# Gallus gallus OCIA domain-containing protein (OCIAD2)

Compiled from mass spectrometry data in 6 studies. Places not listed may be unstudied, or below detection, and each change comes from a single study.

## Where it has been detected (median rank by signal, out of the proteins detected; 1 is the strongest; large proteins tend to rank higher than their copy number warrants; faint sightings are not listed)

  liver	no. 1300 of 5300 (1 study)
  bursa of Fabricius (Gallus gallus with Reticuloendotheliosis virus)	no. 1400 of 5600 (1 study)
  brain	no. 1900 of 6300 (1 study)
  midbrain	no. 1800 of 5800 (1 study)
  chondrogenic micromass culture	no. 2000 of 5900 (1 study)
  DT40 cells	no. 2300 of 4100 (1 study)

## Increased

  day 15 vs day 1 of chondrogenic culture [chondrogenic micromass cultures from chicken embryonic limb bud chondroprogenitor cells]: 2x (n=3)